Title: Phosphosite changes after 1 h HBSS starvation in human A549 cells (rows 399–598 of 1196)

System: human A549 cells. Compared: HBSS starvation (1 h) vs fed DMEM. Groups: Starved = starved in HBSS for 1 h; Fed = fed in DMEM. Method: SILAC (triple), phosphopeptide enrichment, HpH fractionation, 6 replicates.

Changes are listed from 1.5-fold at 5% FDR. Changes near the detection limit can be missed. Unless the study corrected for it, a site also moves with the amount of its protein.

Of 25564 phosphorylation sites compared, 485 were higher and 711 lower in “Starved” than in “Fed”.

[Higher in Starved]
- UCK1 S253 (Uridine-cytidine kinase 1) [Q9HA47]  2.7x, 6/6 agree
- PAPOLG S525 (Poly(A) polymerase gamma) [Q9BWT3]  2.7x, 6/6 agree
- AKAP13 T2411 (A-kinase anchor protein 13) [Q12802]  2.6x, 6/6 agree
- ELK1 S196 (ETS domain-containing protein Elk-1) [P19419]  2.6x, 6/6 agree
- AHNAK2 S102 (Protein AHNAK2) [Q8IVF2]  2.6x, 6/6 agree
- MYCBP2 S1624 (E3 ubiquitin-protein ligase MYCBP2) [O75592]  2.6x, 6/6 agree
- IQGAP1 S1443 (Ras GTPase-activating-like protein IQGAP1) [P46940]  2.6x, 5/5 agree
- TJP1 S1111 (Tight junction protein 1) [Q07157]  2.6x, 6/6 agree
- PDE8A S59 (High affinity cAMP-specific and IBMX-insensitive 3',5'-cyclic phosphodiesterase 8A) [O60658]  2.6x, 6/6 agree
- PNN S66 (Pinin) [Q9H307]  2.6x, 6/6 agree
- PRKCQ S323 (Protein kinase C theta type) [Q04759]  2.6x, 6/6 agree
- SVIL S968 (Supervillin) [O95425]  2.6x, 6/6 agree
- ENSA S43 (Alpha-endosulfine) [O43768]  2.6x, 5/5 agree
- JMJD1C S501 (Probable JmjC domain-containing histone demethylation protein 2C) [Q15652]  2.6x, 6/6 agree
- TNKS1BP1 S836 (182 kDa tankyrase-1-binding protein) [Q9C0C2]  2.6x, 6/6 agree
- MPZL1 S208 (Myelin protein zero-like protein 1) [O95297]  2.6x, 6/6 agree
- AHNAK S212 (Neuroblast differentiation-associated protein AHNAK) [Q09666]  2.6x, 6/6 agree
- MBP S26 (Myelin basic protein) [P02686]  2.6x, 6/6 agree
- EZR S539 (Ezrin) [P15311]  2.6x, 4/4 agree
- ATRX S594 (Transcriptional regulator ATRX) [P46100]  2.6x, 6/6 agree
- ITPRID2 S270 (Protein ITPRID2) [P28290]  2.6x, 6/6 agree
- UBE4B S105 (Ubiquitin conjugation factor E4 B) [O95155]  2.5x, 6/6 agree
- NCOA6 S2018 (Nuclear receptor coactivator 6) [Q14686]  2.5x, 5/5 agree
- COBLL1 S1070 (Cordon-bleu protein-like 1) [Q53SF7]  2.5x, 6/6 agree
- KANSL3 S511 and/or S515 (KAT8 regulatory NSL complex subunit 3) [Q9P2N6]  2.5x, 6/6 agree
- ZBTB38 S1166 (Zinc finger and BTB domain-containing protein 38) [Q8NAP3]  2.5x, 6/6 agree
- GJA1 S344 (Gap junction alpha-1 protein) [P17302]  2.5x, 5/5 agree
- ANXA2 S26 (Annexin A2) [P07355]  2.5x, 6/6 agree
- TNIK S640 (TRAF2 and NCK-interacting protein kinase) [Q9UKE5]  2.5x, 6/6 agree
- GTF2F1 T446 (General transcription factor IIF subunit 1) [P35269]  2.5x, 6/6 agree
- NELFA T277 (Negative elongation factor A) [Q9H3P2]  2.5x, 6/6 agree
- CDV3 S106 (Protein CDV3 homolog) [Q9UKY7]  2.5x, 4/4 agree
- BRWD1 S696 (Bromodomain and WD repeat-containing protein 1) [Q9NSI6]  2.5x, 6/6 agree
- CDCA3 S94 (Cell division cycle-associated protein 3) [Q99618]  2.5x, 6/6 agree
- TJP1 S212 (Tight junction protein 1) [Q07157]  2.5x, 6/6 agree
- SLC16A1 S213 (Monocarboxylate transporter 1) [P53985]  2.5x, 6/6 agree
- TFEB S142 (Transcription factor EB) [P19484]  2.5x, 4/4 agree
- PRKRA S18 (Interferon-inducible double-stranded RNA-dependent protein kinase activator A) [O75569]  2.5x, 6/6 agree
- ARHGAP29 S499 (Rho GTPase-activating protein 29) [Q52LW3]  2.5x, 6/6 agree
- EPS15 S796 (Epidermal growth factor receptor substrate 15) [P42566]  2.5x, 6/6 agree
- BCAS3 S886 (BCAS3 microtubule associated cell migration factor) [Q9H6U6]  2.5x, 5/6 agree
- ZNF281 T656 (Zinc finger protein 281) [Q9Y2X9]  2.4x, 4/4 agree
- ENAH S125 (Protein enabled homolog) [Q8N8S7]  2.4x, 6/6 agree
- MRTFB S66 (Myocardin-related transcription factor B) [Q9ULH7]  2.4x, 6/6 agree
- METTL3 S50 (N(6)-adenosine-methyltransferase catalytic subunit METTL3) [Q86U44]  2.4x, 6/6 agree
- PLCB3 S1105 (1-phosphatidylinositol 4,5-bisphosphate phosphodiesterase beta-3) [Q01970]  2.4x, 6/6 agree
- TAOK3 S324 (Serine/threonine-protein kinase TAO3) [Q9H2K8]  2.4x, 6/6 agree
- AHNAK S210 (Neuroblast differentiation-associated protein AHNAK) [Q09666]  2.4x, 6/6 agree
- DAP S51 (Death-associated protein 1) [P51397]  2.4x, 6/6 agree
- INPP5F S907 (Phosphatidylinositide phosphatase SAC2) [Q9Y2H2]  2.4x, 6/6 agree
- HECTD1 S357 (E3 ubiquitin-protein ligase HECTD1) [Q9ULT8]  2.4x, 6/6 agree
- CEP170 S446 (Centrosomal protein of 170 kDa) [Q5SW79]  2.4x, 6/6 agree
- HIVEP1 S698 (Zinc finger protein 40) [P15822]  2.4x, 6/6 agree
- GCN1 S786 (Stalled ribosome sensor GCN1) [Q92616]  2.4x, 6/6 agree
- LIMK1 S298 (LIM domain kinase 1) [P53667]  2.4x, 6/6 agree
- IQSEC2 S412 (IQ motif and SEC7 domain-containing protein 2) [Q5JU85]  2.4x, 6/6 agree
- SUGP2 S315 (SURP and G-patch domain-containing protein 2) [Q8IX01]  2.4x, 6/6 agree
- PABIR1 S62 (PPP2R1A-PPP2R2A-interacting phosphatase regulator 1) [Q96E09]  2.4x, 6/6 agree
- CMTM7 S2 (CKLF-like MARVEL transmembrane domain-containing protein 7) [Q96FZ5]  2.4x, 6/6 agree
- RB1 S612 (Retinoblastoma-associated protein) [P06400]  2.4x, 6/6 agree
- DNMBP S684 (Dynamin-binding protein) [Q6XZF7]  2.4x, 6/6 agree
- CEP41 S363 (Centrosomal protein of 41 kDa) [Q9BYV8]  2.4x, 5/5 agree
- ZNF609 S413 (Zinc finger protein 609) [O15014]  2.4x, 5/5 agree
- SCRIB S1353 (Protein scribble homolog) [Q14160]  2.3x, 6/6 agree
- PLEKHG3 S1081 (Pleckstrin homology domain-containing family G member 3) [A1L390]  2.3x, 6/6 agree
- BET1 S50 (BET1 homolog) [O15155]  2.3x, 6/6 agree
- PABIR1 S143 (PPP2R1A-PPP2R2A-interacting phosphatase regulator 1) [Q96E09]  2.3x, 6/6 agree
- ZFC3H1 S352 (Zinc finger C3H1 domain-containing protein) [O60293]  2.3x, 6/6 agree
- PABIR1 S189 (PPP2R1A-PPP2R2A-interacting phosphatase regulator 1) [Q96E09]  2.3x, 6/6 agree
- PLCH1 S1494 (1-phosphatidylinositol 4,5-bisphosphate phosphodiesterase eta-1) [Q4KWH8]  2.3x, 4/4 agree
- BCL10 S138 (B-cell lymphoma/leukemia 10) [O95999]  2.3x, 6/6 agree
- ARHGEF11 S35 (Rho guanine nucleotide exchange factor 11) [O15085]  2.3x, 6/6 agree
- UTP14A S437 (U3 small nucleolar RNA-associated protein 14 homolog A) [Q9BVJ6]  2.3x, 6/6 agree
- TAF9 S149 (Transcription initiation factor TFIID subunit 9) [Q16594]  2.3x, 6/6 agree
- BOD1L1 S1077 (Biorientation of chromosomes in cell division protein 1-like 1) [Q8NFC6]  2.3x, 6/6 agree
- EEF2K S474 (Eukaryotic elongation factor 2 kinase) [O00418]  2.3x, 5/5 agree
- CHD8 S2211 (Chromodomain-helicase-DNA-binding protein 8) [Q9HCK8]  2.3x, 4/4 agree
- DNAJC9 S109 (DnaJ homolog subfamily C member 9) [Q8WXX5]  2.3x, 6/6 agree
- SRRM2 S317 (Serine/arginine repetitive matrix protein 2) [Q9UQ35]  2.3x, 4/4 agree
- ITPRID2 S668 (Protein ITPRID2) [P28290]  2.3x, 6/6 agree
- ARK2N S66 (Protein ARK2N) [Q96B23]  2.3x, 6/6 agree
- KNL1 S1690 (Outer kinetochore KNL1 complex subunit KNL1) [Q8NG31]  2.3x, 5/5 agree
- CDK13 S1054 (Cyclin-dependent kinase 13) [Q14004]  2.3x, 6/6 agree
- CTNND1 S857 (Catenin delta-1) [O60716]  2.3x, 6/6 agree
- RHPN2 S599 (Rhophilin-2) [Q8IUC4]  2.3x, 6/6 agree
- FGD6 S231 (FYVE, RhoGEF and PH domain-containing protein 6) [Q6ZV73]  2.3x, 6/6 agree
- GIGYF2 S160 (GRB10-interacting GYF protein 2) [Q6Y7W6]  2.3x, 6/6 agree
- CHD4 S1531 (Chromodomain-helicase-DNA-binding protein 4) [Q14839]  2.3x, 6/6 agree
- NF1 S2523 (Neurofibromin) [P21359]  2.3x, 5/5 agree
- ZCCHC8 T492 (Zinc finger CCHC domain-containing protein 8) [Q6NZY4]  2.3x, 6/6 agree
- EGFR S1166 (Epidermal growth factor receptor) [P00533]  2.2x, 6/6 agree
- LIMD1 S316 (LIM domain-containing protein 1) [Q9UGP4]  2.2x, 5/6 agree
- AHNAK2 S2666 (Protein AHNAK2) [Q8IVF2]  2.2x, 6/6 agree
- NOL4L S295 (Nucleolar protein 4-like) [Q96MY1]  2.2x, 5/5 agree
- USP24 S2077 (Ubiquitin carboxyl-terminal hydrolase 24) [Q9UPU5]  2.2x, 5/5 agree
- F11R S287 (Junctional adhesion molecule A) [Q9Y624]  2.2x, 6/6 agree
- ELAC2 S208 (Zinc phosphodiesterase ELAC protein 2) [Q9BQ52]  2.2x, 6/6 agree
- AHNAK S5589 (Neuroblast differentiation-associated protein AHNAK) [Q09666]  2.2x, 6/6 agree
- MGRN1 S515 (E3 ubiquitin-protein ligase MGRN1) [O60291]  2.2x, 5/5 agree
- RIF1 S1579 (Telomere-associated protein RIF1) [Q5UIP0]  2.2x, 6/6 agree

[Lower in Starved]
- SFSWAP S901 (Splicing factor, suppressor of white-apricot homolog) [Q12872]  2.4x, 4/4 agree
- CHD3 T1557 (Chromodomain-helicase-DNA-binding protein 3) [Q12873]  2.4x, 5/5 agree
- ITPRID2 S746 (Protein ITPRID2) [P28290]  2.4x, 6/6 agree
- RPL19 S37 (Large ribosomal subunit protein eL19) [P84098]  2.4x, 3/3 agree
- TRIM24 S687 (Transcription intermediary factor 1-alpha) [O15164]  2.4x, 6/6 agree
- DNAJC1 S381 (DnaJ homolog subfamily C member 1) [Q96KC8]  2.4x, 6/6 agree
- MKI67 T2113 (Proliferation marker protein Ki-67) [P46013]  2.4x, 4/4 agree
- KDM2B S768 (Lysine-specific demethylase 2B) [Q8NHM5]  2.4x, 3/3 agree
- MGA S1422 (MAX gene-associated protein) [Q8IWI9]  2.4x, 4/4 agree
- NOL8 S1104 (Nucleolar protein 8) [Q76FK4]  2.4x, 3/3 agree
- EIF4EBP1 S65 (Eukaryotic translation initiation factor 4E-binding protein 1) [Q13541]  2.4x, 6/6 agree
- MKI67 T1963 (Proliferation marker protein Ki-67) [P46013]  2.4x, 6/6 agree
- RPS10-NUDT3 T118 (Small ribosomal subunit protein eS10) [S4R435]  2.4x, 6/6 agree
- PALB2 S285 (Partner and localizer of BRCA2) [Q86YC2]  2.4x, 3/3 agree
- RAB11FIP1 T229 (Rab11 family-interacting protein 1) [Q6WKZ4]  2.4x, 4/4 agree
- ANLN T364 (Anillin) [Q9NQW6]  2.4x, 3/3 agree
- TACC1 S10 (Transforming acidic coiled-coil-containing protein 1) [O75410]  2.4x, 3/3 agree
- MKI67 S648 (Proliferation marker protein Ki-67) [P46013]  2.4x, 6/6 agree
- CTDSPL2 S51 (CTD small phosphatase-like protein 2) [Q05D32]  2.4x, 6/6 agree
- MKI67 T1747 (Proliferation marker protein Ki-67) [P46013]  2.4x, 6/6 agree
- FKBP15 S346 (FK506-binding protein 15) [Q5T1M5]  2.4x, 6/6 agree
- POM121C S95 (Nuclear envelope pore membrane protein POM 121C) [A8CG34]  2.4x, 6/6 agree
- MKI67 T1784 (Proliferation marker protein Ki-67) [P46013]  2.4x, 4/4 agree
- SGO1 S468 (Shugoshin 1) [Q5FBB7]  2.4x, 6/6 agree
- INCENP T424 (Inner centromere protein) [Q9NQS7]  2.4x, 6/6 agree
- PKMYT1 S94 (Membrane-associated tyrosine- and threonine-specific cdc2-inhibitory kinase) [Q99640]  2.3x, 6/6 agree
- MKI67 S1815 (Proliferation marker protein Ki-67) [P46013]  2.3x, 6/6 agree
- MTDH S494 (Protein LYRIC) [Q86UE4]  2.3x, 6/6 agree
- CCNF S774 (Cyclin-F) [P41002]  2.3x, 6/6 agree
- KRR1 S5 (KRR1 small subunit processome component homolog) [Q13601]  2.3x, 4/4 agree
- HERC1 S1328 (Probable E3 ubiquitin-protein ligase HERC1) [Q15751]  2.3x, 6/6 agree
- BAIAP2 S311 (BAR/IMD domain-containing adapter protein 2) [Q9UQB8]  2.3x, 5/5 agree
- EIF4EBP1 T10 (Eukaryotic translation initiation factor 4E-binding protein 1) [Q13541]  2.3x, 3/3 agree
- DHX36 S2 (ATP-dependent DNA/RNA helicase DHX36) [Q9H2U1]  2.3x, 5/5 agree
- MKRN2 S115 (E3 ubiquitin-protein ligase makorin-2) [Q9H000]  2.3x, 6/6 agree
- TACC3 S570 (Transforming acidic coiled-coil-containing protein 3) [Q9Y6A5]  2.3x, 6/6 agree
- WIZ S1480 (Protein Wiz) [O95785]  2.3x, 4/4 agree
- ANLN S449 (Anillin) [Q9NQW6]  2.3x, 5/5 agree
- PYM1 S6 (Partner of Y14 and mago) [Q9BRP8]  2.3x, 5/5 agree
- NUP133 T10 (Nuclear pore complex protein Nup133) [Q8WUM0]  2.3x, 6/6 agree
- SPART S470 (Spartin) [Q8N0X7]  2.3x, 4/4 agree
- NCAPD2 S585 (Condensin complex subunit 1) [Q15021]  2.3x, 6/6 agree
- TMPO S424 (Lamina-associated polypeptide 2, isoform alpha) [P42166]  2.3x, 6/6 agree
- HDGFL2 S369 (Hepatoma-derived growth factor-related protein 2) [Q7Z4V5]  2.3x, 5/5 agree
- NEMP1 S368 (Nuclear envelope integral membrane protein 1) [O14524]  2.3x, 6/6 agree
- MKI67 S1740 (Proliferation marker protein Ki-67) [P46013]  2.3x, 6/6 agree
- CCDC137 S233 (Coiled-coil domain-containing protein 137) [Q6PK04]  2.3x, 6/6 agree
- CTNND1 T59 (Catenin delta-1) [O60716]  2.3x, 3/3 agree
- CLMN T808 (Calmin) [Q96JQ2]  2.3x, 5/5 agree
- MEX3C S320 (RNA-binding E3 ubiquitin-protein ligase MEX3C) [Q5U5Q3]  2.3x, 4/4 agree
- CDK5RAP2 T1001 (CDK5 regulatory subunit-associated protein 2) [Q96SN8]  2.3x, 6/6 agree
- CCNL1 S335 (Cyclin-L1) [Q9UK58]  2.3x, 6/6 agree
- ACIN1 S1104 (Apoptotic chromatin condensation inducer in the nucleus) [Q9UKV3]  2.3x, 4/4 agree
- LIN54 T398 (Protein lin-54 homolog) [Q6MZP7]  2.3x, 4/4 agree
- KCTD5 S10 (BTB/POZ domain-containing protein KCTD5) [Q9NXV2]  2.3x, 6/6 agree
- SUPT16H S982 (FACT complex subunit SPT16) [Q9Y5B9]  2.3x, 6/6 agree
- SPP1 S263 (Osteopontin) [P10451]  2.3x, 5/5 agree
- FOXK1 S239 (Forkhead box protein K1) [P85037]  2.3x, 6/6 agree
- UBAP2L S416 (Ubiquitin-associated protein 2-like) [Q14157]  2.3x, 6/6 agree
- ANKLE2 S804 (Ankyrin repeat and LEM domain-containing protein 2) [Q86XL3]  2.3x, 6/6 agree
- ADAM9 S817 (Disintegrin and metalloproteinase domain-containing protein 9) [Q13443]  2.3x, 6/6 agree
- TOR1AIP1 T286 (Torsin-1A-interacting protein 1) [Q5JTV8]  2.3x, 6/6 agree
- PCBP1 S264 (Poly(rC)-binding protein 1) [Q15365]  2.3x, 6/6 agree
- CHAMP1 S436 (Chromosome alignment-maintaining phosphoprotein 1) [Q96JM3]  2.3x, 6/6 agree
- GATAD2A S598 (Transcriptional repressor p66-alpha) [Q86YP4]  2.3x, 6/6 agree
- MKI67 T1503 (Proliferation marker protein Ki-67) [P46013]  2.3x, 5/6 agree
- PNN S120 (Pinin) [Q9H307]  2.2x, 6/6 agree
- KRT8 S475 (Keratin, type II cytoskeletal 8) [P05787]  2.2x, 6/6 agree
- MTA2 T534 (Metastasis-associated protein MTA2) [O94776]  2.2x, 6/6 agree
- MYBBP1A S1303 (Myb-binding protein 1A) [Q9BQG0]  2.2x, 5/5 agree
- FAM83B S809 (Protein FAM83B) [Q5T0W9]  2.2x, 4/4 agree
- ARHGAP11A S675 (Rho GTPase-activating protein 11A) [Q6P4F7]  2.2x, 6/6 agree
- HNRNPA1 S199 (Heterogeneous nuclear ribonucleoprotein A1) [P09651]  2.2x, 5/5 agree
- LARP1 T724 (La-related protein 1) [Q6PKG0]  2.2x, 6/6 agree
- FUNDC2 S10 (FUN14 domain-containing protein 2) [Q9BWH2]  2.2x, 5/5 agree
- SRBD1 S964 (S1 RNA-binding domain-containing protein 1) [Q8N5C6]  2.2x, 6/6 agree
- H1-3 T180 (Histone H1.3) [P16402]  2.2x, 6/6 agree
- SMG6 S424 (Telomerase-binding protein EST1A) [Q86US8]  2.2x, 6/6 agree
- INCENP S798 (Inner centromere protein) [Q9NQS7]  2.2x, 6/6 agree
- TLE3 S267 (Transducin-like enhancer protein 3) [Q04726]  2.2x, 6/6 agree
- EIF4G1 S1194 (Eukaryotic translation initiation factor 4 gamma 1) [Q04637]  2.2x, 6/6 agree
- SPP1 S254 (Osteopontin) [P10451]  2.2x, 5/6 agree
- ZCCHC8 S500 (Zinc finger CCHC domain-containing protein 8) [Q6NZY4]  2.2x, 6/6 agree
- TNIK S541 (TRAF2 and NCK-interacting protein kinase) [Q9UKE5]  2.2x, 4/4 agree
- NAA38 S18 (N-alpha-acetyltransferase 38, NatC auxiliary subunit) [Q9BRA0]  2.2x, 6/6 agree
- CDCA3 S209 (Cell division cycle-associated protein 3) [Q99618]  2.2x, 4/4 agree
- MFF T138 (Mitochondrial fission factor) [Q9GZY8]  2.2x, 6/6 agree
- TICRR T1260 (Treslin) [Q7Z2Z1]  2.2x, 6/6 agree
- ACIN1 S240 (Apoptotic chromatin condensation inducer in the nucleus) [Q9UKV3]  2.2x, 6/6 agree
- PFKFB3 S467 (6-phosphofructo-2-kinase/fructose-2,6-bisphosphatase 3) [Q16875]  2.2x, 6/6 agree
- CBX8 S332 (Chromobox protein homolog 8) [Q9HC52]  2.2x, 6/6 agree
- SRFBP1 T221 (Serum response factor-binding protein 1) [Q8NEF9]  2.2x, 6/6 agree
- RPS3 S224 (Small ribosomal subunit protein uS3) [P23396]  2.2x, 5/5 agree
- CDCA2 S591 (Cell division cycle-associated protein 2) [Q69YH5]  2.2x, 6/6 agree
- NCAPD2 T1339 (Condensin complex subunit 1) [Q15021]  2.2x, 6/6 agree
- GPBP1 S260 (Vasculin) [Q86WP2]  2.2x, 6/6 agree
- PHIP S692 (PH-interacting protein) [Q8WWQ0]  2.2x, 6/6 agree
- ITGB4 S1501 (Integrin beta-4) [P16144]  2.2x, 6/6 agree
- STAU2 T408 (Double-stranded RNA-binding protein Staufen homolog 2) [Q9NUL3]  2.2x, 5/5 agree
- MDC1 T1589 (Mediator of DNA damage checkpoint protein 1) [Q14676]  2.2x, 5/5 agree